## JAL8 – Jacalin-related lectin 8, Arabidopsis thaliana

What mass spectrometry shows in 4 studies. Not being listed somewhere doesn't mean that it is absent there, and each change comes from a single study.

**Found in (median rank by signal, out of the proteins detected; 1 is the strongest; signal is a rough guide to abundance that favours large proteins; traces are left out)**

seedling	rank 3400 of 6500 (2 studies, 2500 to 4300)

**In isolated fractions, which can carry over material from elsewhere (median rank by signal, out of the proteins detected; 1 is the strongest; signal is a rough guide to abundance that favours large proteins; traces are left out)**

root, plasma membrane	rank 950 of 4800 (1 study)

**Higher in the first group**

nitrogen starvation vs control with nitrogen, in atg7 knockout — Arabidopsis thaliana plants — quantified only in atg7 N starvation (n=4)
nitrogen starvation vs control with nitrogen, in atg8 nine-gene mutant — Arabidopsis thaliana plants — 7.1-fold (n=4)